== Plasmodium berghei PBANKA_1365200 thioredoxin-related protein, putative ==

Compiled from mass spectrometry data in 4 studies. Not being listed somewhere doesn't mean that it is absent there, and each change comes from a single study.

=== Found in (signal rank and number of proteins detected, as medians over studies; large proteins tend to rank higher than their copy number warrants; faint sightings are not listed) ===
schizonts	#18 of 1800 (1 study)
zygotes	#130 of 1200 (1 study)
salivary gland (Anopheles gambiae with Plasmodium berghei)	#700 of 3000 (1 study)

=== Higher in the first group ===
Plasmodium berghei infection vs uninfected — salivary glands of adult female Anopheles gambiae mosquitoes — quantified only in P. berghei infected (n=3)

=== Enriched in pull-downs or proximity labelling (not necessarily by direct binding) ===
mCherry-PP1c pull-down vs wild-type control pull-down — anti-RFP pull-downs from Plasmodium berghei ANKA gametocytes — 2.5x (n=5)